Title: PP_1822 GST N-terminal domain-containing protein in Pseudomonas putida

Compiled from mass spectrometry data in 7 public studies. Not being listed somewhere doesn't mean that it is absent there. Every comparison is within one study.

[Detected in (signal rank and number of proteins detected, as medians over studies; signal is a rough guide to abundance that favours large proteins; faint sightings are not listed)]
  cultured cells; #1200 of 2200 (4 studies, 1100 to 1200)

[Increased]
  engineered Pseudomonas putida KT2440 strain grown in M9 minimal medium; p-coumarate added to D-alanine and L-malate vs D-alanine and L-malate alone: 2.7x (n=3)
  Pseudomonas putida KT2440 strain HGL0500 cultured in M9 glucose medium; isoprenol vs no isoprenol: 2.5x (n=3)
  Pseudomonas putida KT2440 strain HGL0638 cultured in M9 glucose medium; isoprenol vs no isoprenol: 2.3x (n=3)

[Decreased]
  Pseudomonas putida KT2440 engineered strain 2595; 24 h vs 8 h in deepwell plates: quantified only in deepwell 8 h (n=3)
  Pseudomonas putida KT2440 engineered strain 2595; 24 h vs 8 h in tubes: 2x (n=3)
  Pseudomonas putida KT2440 engineered strain 2595; 48 h vs 8 h in tubes: quantified only in tube 8 h (n=3)